# ANKRD31 – Ankyrin repeat domain-containing protein 31 in Homo sapiens

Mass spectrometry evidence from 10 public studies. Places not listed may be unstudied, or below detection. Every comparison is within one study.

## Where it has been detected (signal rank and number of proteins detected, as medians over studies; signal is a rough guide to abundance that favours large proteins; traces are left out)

  SiHa cells — rank 730 of 1400 (1 study)
  tumor-associated macrophages — rank 1500 of 4700 (2 studies, 390 to 2500)
  LPS141 cells — rank 2900 of 6600 (1 study)
  colorectal tumor — rank 3900 of 10000 (1 study)
  frontal cortex — rank 2600 of 4100 (1 study)
  MEL202 R625G-DEG cells — rank 4000 of 7900 (1 study)
  SEM cells — rank 5000 of 8100 (1 study)

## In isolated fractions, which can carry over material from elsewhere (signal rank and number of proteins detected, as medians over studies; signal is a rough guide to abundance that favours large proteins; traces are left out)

  aorta, whole extract — rank 66 of 2000 (1 study)
  aorta, heparin cation exchange peak — rank 73 of 1900 (1 study)

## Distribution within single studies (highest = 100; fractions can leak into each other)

  fractions of aorta: anion exchange late peak 100, heparin cation exchange peak 57, whole extract 44

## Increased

  Alzheimer's disease (Braak 4-6) vs non-demented controls (Braak 0-3), in frontal cortex tissue homogenates from human donors: 1.6× (n=30)

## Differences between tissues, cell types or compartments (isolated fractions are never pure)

  anion exchange late peak vs protein extract, in guanidine-HCl extracts of thoracic aortic aneurysm tissue from patients: 2.3× higher (n=4)
  blood vessels vs alveoli, in laser-microdissected formalin-fixed paraffin-embedded lung sections from people with idiopathic pulmonary fibrosis: 2.9× higher (n=3)